# Pol IV complex composition with a CYC-YPMF motif mutant (YPMF to AAAA) of NRPD1 in Arabidopsis thaliana flowers

NRPD1, the largest subunit of RNA polymerase IV, carries a conserved CYC-YPMF motif near the polymerase surface that other RNA polymerases lack. Pol IV is recruited to transposons by SNF2-like CLASSY (CLSY) proteins. Anti-FLAG pull-downs from flowers of nrpd1-3 plants expressing 3xFLAG-tagged NRPD1 with the YPMF residues changed to alanines are compared with pull-downs of the tagged wild-type subunit.

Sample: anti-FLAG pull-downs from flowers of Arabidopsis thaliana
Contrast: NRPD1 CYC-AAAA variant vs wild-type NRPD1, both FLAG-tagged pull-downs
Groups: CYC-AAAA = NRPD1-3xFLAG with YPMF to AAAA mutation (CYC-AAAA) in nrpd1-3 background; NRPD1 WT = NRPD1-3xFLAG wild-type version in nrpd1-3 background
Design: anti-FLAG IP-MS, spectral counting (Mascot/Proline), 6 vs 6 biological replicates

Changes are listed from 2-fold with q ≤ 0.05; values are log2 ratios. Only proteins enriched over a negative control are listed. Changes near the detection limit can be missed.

Of 2168 proteins tested, 1 was higher and 2 lower in “CYC-AAAA” than in “NRPD1 WT”.

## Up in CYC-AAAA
Gene name	Protein	Log2 fold change
RIN1	RuvB-like protein 1	+1.2

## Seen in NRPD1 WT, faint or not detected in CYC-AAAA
Gene	Protein name	Replicates detected
CLSY1	SNF2 domain-containing protein CLASSY 1	6/6
CLSY3	SNF2 domain-containing protein CLASSY 3	6/6

CLSY1 and CLSY3 were detected only with wild-type NRPD1. This fits the motif acting as a docking site for CLASSY proteins. The core Pol IV subunits and RDR2 are not among the proteins that changed, consistent with the mutant polymerase still assembling. Each bait's six replicates are two repeats from each of three independent transgenic lines.